Title: Bos taurus ASPA – Aspartoacylase

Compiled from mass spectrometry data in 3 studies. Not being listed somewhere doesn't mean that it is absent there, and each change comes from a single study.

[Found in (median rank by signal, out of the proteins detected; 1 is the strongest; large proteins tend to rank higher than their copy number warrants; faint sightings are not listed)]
- kidney | #500 of 5200 (1 study)
- arcuate nucleus | #1800 of 4300 (1 study)

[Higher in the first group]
- primary bovine myoblast lines derived from skeletal muscle and expanded in culture | conventional differentiation medium vs undifferentiated myoblasts in myoblast medium | 2.9× (n=2)